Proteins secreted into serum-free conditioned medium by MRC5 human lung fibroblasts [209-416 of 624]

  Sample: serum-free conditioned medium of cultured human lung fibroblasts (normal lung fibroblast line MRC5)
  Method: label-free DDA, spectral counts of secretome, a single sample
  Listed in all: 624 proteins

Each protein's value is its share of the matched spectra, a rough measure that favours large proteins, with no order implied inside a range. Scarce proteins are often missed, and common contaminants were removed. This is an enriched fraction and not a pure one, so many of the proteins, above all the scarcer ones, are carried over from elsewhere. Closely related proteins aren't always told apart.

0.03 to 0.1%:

| gene name | description |
| --- | --- |
| ACTC1/ACTA1 | Actin, alpha cardiac muscle 1 |
| ACTR3 | Actin-related protein 3 |
| ADAM10 | Disintegrin and metalloproteinase domain-containing protein 10 |
| ADAM9 | Disintegrin and metalloproteinase domain-containing protein 9 |
| ADAMTS1 | A disintegrin and metalloproteinase with thrombospondin motifs 1 |
| ADAMTS7 | A disintegrin and metalloproteinase with thrombospondin motifs 7 |
| AK1 | Adenylate kinase isoenzyme 1 |
| ANGPTL2 | Angiopoietin-related protein 2 |
| ANXA6 | Annexin A6 |
| AP2A1 | AP-2 complex subunit alpha-1 |
| APEX1 | DNA repair nuclease/redox regulator APEX1 |
| ARHGDIA | Rho GDP-dissociation inhibitor 1 |
| ATP5F1B | ATP synthase F(1) complex subunit beta, mitochondrial |
| ATP6AP1 | V-type proton ATPase subunit S1 |
| ATRN | Attractin |
| BASP1 | Brain acid soluble protein 1 |
| BMP1 | Bone morphogenetic protein 1 |
| BTD | Biotinidase |
| C3 | Complement C3 |
| CAP1 | Adenylyl cyclase-associated protein 1 |
| CAPRIN1 | Caprin-1 |
| CAPZA1 | F-actin-capping protein subunit alpha-1 |
| CAPZB | F-actin-capping protein subunit beta |
| CAST | Calpastatin |
| CAVIN1 | Caveolae-associated protein 1 |
| CCN1 | CCN family member 1 |
| CCT2 | T-complex protein 1 subunit beta |
| CCT8 | T-complex protein 1 subunit theta |
| CD59 | CD59 glycoprotein |
| CD81 | CD81 antigen |
| CDC37 | Hsp90 co-chaperone Cdc37 |
| CDH2 | Cadherin-2 |
| CDH6 | Cadherin-6 |
| CFL2 | Cofilin-2 |
| CKB | Creatine kinase B-type |
| CLEC3B | Tetranectin |
| CLIC1 | Chloride intracellular channel protein 1 |
| COL11A1 | Collagen alpha-1(XI) chain |
| COL15A1 | Collagen alpha-1(XV) chain |
| CPE | Carboxypeptidase E |
| CSF1 | Macrophage colony-stimulating factor 1 |
| CSRP1 | Cysteine and glycine-rich protein 1 |
| CTSL | Procathepsin L |
| CTSZ | Cathepsin Z |
| CUTA | Protein CutA |
| CYCS | Cytochrome c |
| DAG1 | Dystroglycan 1 |
| DBI | Acyl-CoA-binding protein |
| DBN1 | Drebrin |
| DCHS1 | Protocadherin-16 |
| DDB1 | DNA damage-binding protein 1 |
| DPYSL2 | Dihydropyrimidinase-related protein 2 |
| DYNC1H1 | Cytoplasmic dynein 1 heavy chain 1 |
| EHD2 | EH domain-containing protein 2 |
| EIF4A1 | Eukaryotic initiation factor 4A-I |
| EIF4B | Eukaryotic translation initiation factor 4B |
| EPB41L2 | Band 4.1-like protein 2 |
| EXT1 | Exostosin-1 |
| EXT2 | Exostosin-2 |
| F10 | Coagulation factor X |
| FAM20C | Extracellular serine/threonine protein kinase FAM20C |
| FAM3C | Protein FAM3C |
| FASN | Fatty acid synthase |
| FSTL3 | Follistatin-related protein 3 |
| FUCA2 | Plasma alpha-L-fucosidase |
| GAA | Lysosomal alpha-glucosidase |
| GANAB | Neutral alpha-glucosidase AB |
| GARS1 | Glycine--tRNA ligase |
| GGH | Gamma-glutamyl hydrolase |
| GLG1 | Golgi apparatus protein 1 |
| GLO1 | Lactoylglutathione lyase |
| GM2A | Ganglioside GM2 activator |
| GNAI2 | Guanine nucleotide-binding protein G(i) subunit alpha-2 |
| GNPTG | N-acetylglucosamine-1-phosphotransferase subunit gamma |
| GOT1 | Aspartate aminotransferase, cytoplasmic |
| GOT2 | Aspartate aminotransferase, mitochondrial |
| GREM1 | Gremlin-1 |
| GRN | Progranulin |
| GSR | Glutathione reductase, mitochondrial |
| GSTO1 | Glutathione S-transferase omega-1 |
| H2BC3/H2BC11/H2BC17/… | Histone H2B type 1-B |
| HEXA | Beta-hexosaminidase subunit alpha |
| HEXB | Beta-hexosaminidase subunit beta |
| HLA-C | HLA class I histocompatibility antigen, C alpha chain |
| HNRNPA1 | Heterogeneous nuclear ribonucleoprotein A1 |
| HNRNPA2B1 | Heterogeneous nuclear ribonucleoproteins A2/B1 |
| HNRNPK | Heterogeneous nuclear ribonucleoprotein K |
| HSPA1A/HSPA1B | Heat shock 70 kDa protein 1A |
| HSPA4 | Heat shock 70 kDa protein 4 |
| HSPA9 | Stress-70 protein, mitochondrial |
| HSPE1 | 10 kDa heat shock protein, mitochondrial |
| HTRA1 | Serine protease HTRA1 |
| IGF2 | Insulin-like growth factor 2 |
| IGF2R | Cation-independent mannose-6-phosphate receptor |
| IGFBP6 | Insulin-like growth factor-binding protein 6 |
| INHBA | Inhibin beta A chain |
| IPO5 | Importin-5 |
| ITGB1 | Integrin beta-1 |
| KPNB1 | Importin subunit beta-1 |
| LASP1 | LIM and SH3 domain protein 1 |
| LDLR | Low-density lipoprotein receptor |
| LOX | Protein-lysine 6-oxidase |
| LTBP3 | Latent-transforming growth factor beta-binding protein 3 |
| MAMDC2 | MAM domain-containing protein 2 |
| MAN2A1 | Alpha-mannosidase 2 |
| MAN2B2 | Epididymis-specific alpha-mannosidase |
| MAP1B | Microtubule-associated protein 1B |
| MAP4 | Microtubule-associated protein 4 |
| MIF | Macrophage migration inhibitory factor |
| MRC2 | C-type mannose receptor 2 |
| MXRA8 | Matrix remodeling-associated protein 8 |
| MYH10 | Myosin-10 |
| MYL12A/MYL12B | Myosin regulatory light chain 12A |
| NIBAN2 | Protein Niban 2 |
| NME2 | Nucleoside diphosphate kinase B |
| NPC2 | NPC intracellular cholesterol transporter 2 |
| NPM1 | Nucleophosmin |
| NRP1 | Neuropilin-1 |
| NT5E | 5'-nucleotidase |
| NTN4 | Netrin-4 |
| OAF | Out at first protein homolog |
| P3H1 | Prolyl 3-hydroxylase 1 |
| PABPC1 | Polyadenylate-binding protein 1 |
| PAM | Peptidyl-glycine alpha-amidating monooxygenase |
| PARK7 | Parkinson disease protein 7 |
| PDCD6IP | Programmed cell death 6-interacting protein |
| PDGFD | Platelet-derived growth factor D |
| PDIA4 | Protein disulfide-isomerase A4 |
| PDIA6 | Protein disulfide-isomerase A6 |
| PEA15 | Astrocytic phosphoprotein PEA-15 |
| PEBP1 | Phosphatidylethanolamine-binding protein 1 |
| PGAM1 | Phosphoglycerate mutase 1 |
| PGD | 6-phosphogluconate dehydrogenase, decarboxylating |
| PLIN3 | Perilipin-3 |
| PPIB | Peptidyl-prolyl cis-trans isomerase B |
| PPP2R1A | Serine/threonine-protein phosphatase 2A 65 kDa regulatory subunit A alpha isoform |
| PRCP | Lysosomal Pro-X carboxypeptidase |
| PRDX2 | Peroxiredoxin-2 |
| PRDX6 | Peroxiredoxin-6 |
| PRKCSH | Glucosidase 2 subunit beta |
| PSG5 | Pregnancy-specific beta-1-glycoprotein 5 |
| PSMA1 | Proteasome subunit alpha type-1 |
| PSMA4 | Proteasome subunit alpha type-4 |
| PSMA6 | Proteasome subunit alpha type-6 |
| PSMA7 | Proteasome subunit alpha type-7 |
| PSME1 | Proteasome activator complex subunit 1 |
| PSME2 | Proteasome activator complex subunit 2 |
| PTBP1 | Polypyrimidine tract-binding protein 1 |
| PTMA | Prothymosin alpha |
| PTPRK | Receptor-type tyrosine-protein phosphatase kappa |
| PYGB | Glycogen phosphorylase, brain form |
| RAD23B | UV excision repair protein RAD23 homolog B |
| RCN1 | Reticulocalbin-1 |
| RCN3 | Reticulocalbin-3 |
| RDX | Radixin |
| RNASE4 | Ribonuclease 4 |
| RNASET2 | Ribonuclease T2 |
| RPL6 | Large ribosomal subunit protein eL6 |
| RPLP2 | Large ribosomal subunit protein P2 |
| RPS28 | Small ribosomal subunit protein eS28 |
| RTN4 | Reticulon-4 |
| S100A6 | Protein S100-A6 |
| SDC4 | Syndecan-4 |
| SDCBP | Syntenin-1 |
| SEPTIN2 | Septin-2 |
| SERBP1 | Plasminogen activator inhibitor 1 RNA-binding protein |
| SERPINB2 | Plasminogen activator inhibitor 2 |
| SERPINB7 | Serpin B7 |
| SERPINE2 | Glia-derived nexin |
| SERPING1 | Plasma protease C1 inhibitor |
| SFRP1 | Secreted frizzled-related protein 1 |
| SH3BGRL | Adapter SH3BGRL |
| SH3BGRL3 | SH3 domain-binding glutamic acid-rich-like protein 3 |
| SHISA5 | Protein shisa-5 |
| SIL1 | Nucleotide exchange factor SIL1 |
| SLC38A10 | Solute carrier family 38 member 10 |
| SLC3A2 | Amino acid transporter heavy chain SLC3A2 |
| SND1 | Staphylococcal nuclease domain-containing protein 1 |
| SOD1 | Superoxide dismutase [Cu-Zn] |
| SPTAN1 | Spectrin alpha chain, non-erythrocytic 1 |
| SPTBN1 | Spectrin beta chain, non-erythrocytic 1 |
| SRPX2 | Sushi repeat-containing protein SRPX2 |
| SRSF1 | Serine/arginine-rich splicing factor 1 |
| STIP1 | Stress-induced-phosphoprotein 1 |
| TCP1 | T-complex protein 1 subunit alpha |
| TFPI | Tissue factor pathway inhibitor |
| TGOLN2 | Trans-Golgi network integral membrane protein 2 |
| THBS2 | Thrombospondin-2 |
| TMSB10 | Thymosin beta-10 |
| TMSB4X | Thymosin beta-4 |
| TNFRSF12A | Tumor necrosis factor receptor superfamily member 12A |
| TPM1 | Tropomyosin alpha-1 chain |
| TPM2 | Tropomyosin beta chain |
| TPM3 | Tropomyosin alpha-3 chain |
| TPP1 | Tripeptidyl-peptidase 1 |
| TPT1 | Translationally-controlled tumor protein |
| TRHDE | Thyrotropin-releasing hormone-degrading ectoenzyme |
| TUBB | Tubulin beta chain |
| TXN | Thioredoxin |
| TXNDC5 | Thioredoxin domain-containing protein 5 |
| UCHL1 | Ubiquitin carboxyl-terminal hydrolase isozyme L1 |
| USP5 | Ubiquitin carboxyl-terminal hydrolase 5 |
| VEGFC | Vascular endothelial growth factor C |
| WARS1 | Tryptophan--tRNA ligase, cytoplasmic |
| XRCC5 | X-ray repair cross-complementing protein 5 |
| YBX1 | Y-box-binding protein 1 |
| YWHAB | 14-3-3 protein beta/alpha |
| ZYX | Zyxin |